**Mus musculus Cd81 – CD81 antigen (entries 1 to 169 of 338)**

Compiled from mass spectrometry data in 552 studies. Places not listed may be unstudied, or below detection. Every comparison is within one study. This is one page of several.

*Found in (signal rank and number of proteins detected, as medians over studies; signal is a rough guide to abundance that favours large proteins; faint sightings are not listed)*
- cerebral microvessels; no. 79 of 2300 (1 study)
- aortic root; no. 96 of 2400 (1 study)
- 3T3-L1 adipocytes; no. 120 of 3000 (1 study)
- circle of Willis; no. 160 of 4000 (1 study)
- hypothalamus; no. 210 of 6000 (7 studies, 140 to 4400)
- superior mesenteric artery; no. 140 of 2400 (1 study)
- medial forebrain bundle; no. 120 of 1500 (1 study)
- caudate putamen; no. 150 of 1500 (1 study)
- gonadal white adipocytes; no. 370 of 7600 (1 study)
- thoracic aorta; no. 390 of 7900 (1 study)
- brainstem; no. 320 of 5000 (2 studies, 180 to 460)
- lung fibroblasts; no. 400 of 7100 (1 study)
- liver-recruited macrophages; no. 340 of 4600 (1 study)
- ventral mesencephalon; no. 200 of 1500 (1 study)
- calvarial osteoblasts; no. 380 of 4800 (1 study)
- nucleus accumbens; no. 250 of 1900 (3 studies, 130 to 1100)
- gonadal white adipose tissue; no. 180 of 1000 (1 study)
- kidney glomerulus; no. 540 of 8800 (1 study)
- spinal cord; no. 370 of 3400 (4 studies, 310 to 570)
- corpus callosum; no. 470 of 5100 (2 studies, 30 to 920)
- sciatic nerve; no. 500 of 5500 (6 studies, 270 to 940)
- cortico-hippocampal neurons; no. 440 of 3800 (1 study)
- suprachiasmatic nucleus; no. 300 of 1500 (1 study)
- pericytes; no. 550 of 5000 (1 study)
- striatum; no. 540 of 4600 (8 studies, middle half 480 to 1200)
- primary neurons; no. 570 of 5000 (2 studies, 240 to 910)
- medial prefrontal cortex; no. 410 of 2400 (1 study)
- hippocampus; no. 580 of 4000 (41 studies, middle half 360 to 880)
- ventral tegmental area; no. 560 of 3200 (1 study)
- thalamus; no. 760 of 5200 (2 studies, 110 to 1400)
- dorsal root ganglion; no. 940 of 7900 (3 studies, 640 to 1100)
- intestinal smooth muscle; no. 330 of 960 (1 study)
- cortex; no. 540 of 2500 (5 studies, 300 to 570)
- stomach; no. 970 of 8000 (2 studies, 530 to 1400)
- cerebellum; no. 650 of 3500 (10 studies, middle half 380 to 950)
- hepatocytes; no. 890 of 6600 (3 studies, 570 to 4900)
- pulmonary artery smooth muscle cells; no. 530 of 2200 (1 study)
- subcutaneous adipose tissue; no. 1100 of 8700 (1 study)
- GT1-7 cells; no. 710 of 3700 (1 study)
- brain endothelial cells; no. 820 of 4900 (4 studies, 210 to 1500)
- cerebral cortex; no. 910 of 5600 (12 studies, middle half 410 to 1400)
- lymph node fibroblastic reticular cells; no. 640 of 2800 (1 study)
- visceral adipose tissue; no. 1200 of 8700 (1 study)
- prefrontal cortex; no. 1000 of 6200 (3 studies, 760 to 2300)
- kidney cortex; no. 540 of 1700 (1 study)
- pancreatic cancer cells; no. 1100 of 7100 (1 study)
- peripheral nerve; no. 740 of 2900 (1 study)
- nucleus pulposus; no. 900 of 4300 (1 study)
- pancreatic cancer organoids; no. 1000 of 5100 (1 study)
- CGR8 cells; no. 1100 of 6000 (1 study)
- brain; no. 950 of 4400 (42 studies, middle half 620 to 1500)
- brown adipose tissue; no. 980 of 4600 (9 studies, middle half 670 to 1600)
- small intestine; no. 1200 of 6900 (1 study)
- cultured microglia; no. 1200 of 7000 (1 study)
- primary myoblasts; no. 1000 of 5000 (2 studies, 950 to 1100)
- cerebrospinal fluid; no. 440 of 900 (2 studies, 320 to 570)
- lung; no. 1100 of 5700 (14 studies, middle half 700 to 1600)
- aorta; no. 990 of 4400 (3 studies, 300 to 2900)
- NCU10K cells; no. 910 of 3600 (1 study)
- spinal cord neural stem cells; no. 1100 of 5400 (1 study)
- hippocampal CA pyramidal cell layer; no. 940 of 3800 (1 study)
- astrocytes; no. 1300 of 6800 (2 studies, 880 to 1700)
- neural stem cells; no. 1300 of 6500 (2 studies, 960 to 1600)
- prostate; no. 880 of 3100 (2 studies, 700 to 1100)
- hippocampal neurons; no. 1400 of 7300 (2 studies, 660 to 2100)
- full-grown oocytes; no. 970 of 3400 (1 study)
- gastrocnemius muscle; no. 1100 of 4100 (3 studies, 540 to 2400)
- left ventricle; no. 1200 of 4700 (6 studies, 450 to 2600)
- hippocampal graft (Homo sapiens with Mus musculus); no. 1500 of 7600 (1 study)
- cortical neurons; no. 1300 of 5400 (6 studies, 360 to 5000)
- microglia; no. 1400 of 6000 (9 studies, middle half 1200 to 2900)
- skeletal muscle; no. 1100 of 3800 (8 studies, middle half 980 to 1600)
- Hoxb8-derived macrophages; no. 1300 of 5100 (2 studies, 1200 to 1400)
- tendon; no. 880 of 2300 (1 study)
- pancreatic epithelial cells; no. 1400 of 5400 (1 study)
- muscle stem cells; no. 1400 of 5900 (2 studies, 1200 to 1600)
- intestine; no. 1700 of 7800 (2 studies, 1200 to 2100)
- NIH-3T3 cells; no. 1300 of 4400 (4 studies, 990 to 2600)
- embryonic fibroblasts; no. 1500 of 6400 (22 studies, middle half 720 to 2200)
- glomerulus; no. 1300 of 4200 (5 studies, 970 to 1800)
- dentate gyrus granule cell layer; no. 1200 of 3700 (1 study)
- heart; no. 1200 of 3500 (30 studies, middle half 680 to 1800)
- hepatoma cells; no. 1900 of 8600 (1 study)
- podocytes; no. 1200 of 3500 (1 study)
- intestinal crypt (Paneth cell-enriched); no. 670 of 1000 (1 study)
- reprogrammed hepatocytes; no. 1300 of 3800 (1 study)
- cancer-associated fibroblasts; no. 1600 of 5500 (1 study)
- kidney; no. 1400 of 4500 (21 studies, middle half 1100 to 2000)
- cardiomyocytes; no. 1600 of 5800 (2 studies, 680 to 2600)
- epididymal white adipose tissue; no. 1600 of 5500 (4 studies, 740 to 2500)
- glomerular endothelial cells; no. 1400 of 4000 (1 study)
- splenic red pulp macrophages; no. 1800 of 6400 (1 study)
- macrophages; no. 1700 of 5500 (2 studies, 920 to 2400)
- bEnd.3 cells; no. 1700 of 5300 (2 studies, 810 to 2500)
- ovary; no. 1900 of 6900 (2 studies, 1400 to 2500)
- TtT/GF cells; no. 1000 of 2000 (1 study)
- mesangial cells; no. 1400 of 3500 (1 study)
- right ventricle; no. 1700 of 4800 (4 studies, 410 to 3000)
- liver; no. 1700 of 5200 (55 studies, middle half 1300 to 2600)
- colon; no. 1500 of 3900 (7 studies, 1000 to 1900)
- subcutaneous white adipose tissue; no. 2000 of 6900 (2 studies, 900 to 3100)
- tibialis anterior muscle; no. 1300 of 3000 (1 study)
- frontal cortex; no. 1300 of 2800 (2 studies, 500 to 2100)
- testis; no. 1900 of 6200 (6 studies, 970 to 3600)
- retina; no. 1400 of 3000 (11 studies, middle half 1100 to 1600)
- cecum; no. 1700 of 4200 (1 study)
- spleen; no. 2100 of 6400 (10 studies, middle half 1700 to 2600)
- soleus muscle; no. 1700 of 4500 (4 studies, 930 to 3200)
- pancreatic islets; no. 2400 of 8400 (3 studies, 1300 to 3000)
- hippocampal slice culture; no. 1100 of 1800 (1 study)
- mixed forebrain culture; no. 1500 of 3300 (1 study)
- quadriceps muscle; no. 1800 of 4700 (2 studies, 1200 to 2400)
- intestinal epithelial cells; no. 2300 of 7300 (1 study)
- marginal zone B cells; no. 1900 of 4900 (1 study)
- splenic marginal zone B cells; no. 1900 of 4900 (1 study)
- motor cortex; no. 1300 of 2100 (1 study)
- Y1 cells; no. 1600 of 3400 (1 study)
- oocytes; no. 1400 of 2500 (2 studies, 530 to 2300)
- peritoneal macrophages; no. 2300 of 6800 (1 study)
- cardiac outflow tract; no. 2200 of 6200 (1 study)
- Pfa1 embryonic fibroblasts; no. 1500 of 2800 (1 study)
- pluripotent stem cells; no. 2500 of 7000 (1 study)
- tenocytes; no. 2300 of 6200 (1 study)
- heart left ventricle; no. 1700 of 3200 (6 studies, 420 to 3300)
- forepaw; no. 1800 of 3500 (1 study)
- renal proximal tubule cells; no. 1400 of 2000 (1 study)
- AML12 cells; no. 2000 of 4100 (3 studies, 540 to 2400)
- intestinal organoids; no. 2100 of 4600 (3 studies, 1200 to 2100)
- left atrium; no. 2300 of 5300 (2 studies, 1900 to 2800)
- back skin; no. 1900 of 3600 (1 study)
- olfactory bulb; no. 1800 of 3200 (2 studies, 1400 to 2200)
- primary hepatocytes; no. 2300 of 4900 (2 studies, 1200 to 3400)
- embryonic stem cells; no. 2400 of 5200 (17 studies, middle half 1600 to 2700)
- fibroblasts; no. 2700 of 6400 (2 studies, 2300 to 3000)
- jejunum; no. 3000 of 7600 (2 studies, 2400 to 3500)
- mammary tumor cells; no. 1800 of 2700 (1 study)
- distal colon; no. 2700 of 6000 (1 study)
- cortical astrocytes; no. 2200 of 3900 (2 studies, 260 to 4100)
- right atrium; no. 2600 of 5500 (2 studies)
- fetal liver HSPCs; no. 2200 of 3800 (1 study)
- sperm; no. 2100 of 3400 (2 studies, 1800 to 2400)
- kidney tubules; no. 2900 of 6600 (1 study)
- MutuDC cells; no. 2900 of 6400 (1 study)
- bone marrow pro/pre-B cells; no. 2300 of 4200 (1 study)
- spinal cord stem cell cultures; no. 2500 of 4900 (1 study)
- ileum; no. 2800 of 6100 (1 study)
- diaphragm; no. 2900 of 6100 (1 study)
- IMG microglial cells; no. 3300 of 7700 (2 studies, 2700 to 3900)
- BV-2 cells; no. 3400 of 8100 (1 study)
- T-cell blasts; no. 2400 of 4100 (1 study)
- adipose tissue; no. 3100 of 6500 (1 study)
- liver endothelial cells; no. 2500 of 4100 (1 study)
- neural retina; no. 3100 of 6200 (2 studies, 2300 to 3900)
- liver sinusoidal endothelial cells; no. 3200 of 6500 (1 study)
- pancreas; no. 3400 of 7400 (2 studies, 3200 to 3600)
- lung tumor; no. 2800 of 5000 (2 studies)
- somites; no. 3600 of 7500 (1 study)
- paw skin; no. 3500 of 6900 (2 studies, 3400 to 3500)
- bone marrow-derived macrophages; no. 3300 of 6200 (4 studies, 1200 to 4300)
- anterior presomitic mesoderm; no. 3700 of 7500 (1 study)
- thymus; no. 3800 of 7900 (2 studies, 3100 to 4400)
- proximal colon; no. 3300 of 5900 (1 study)
- skin fibroblasts; no. 3200 of 5400 (1 study)
- CLU177 cells; no. 2800 of 4100 (1 study)
- colon epithelial cells; no. 3300 of 5800 (4 studies, 2100 to 4700)
- posterior presomitic mesoderm; no. 3800 of 7400 (1 study)
- head; no. 3400 of 5800 (1 study)
- iKras PDAC cells; no. 3200 of 5100 (1 study)
- gastruloids; no. 3000 of 4400 (1 study)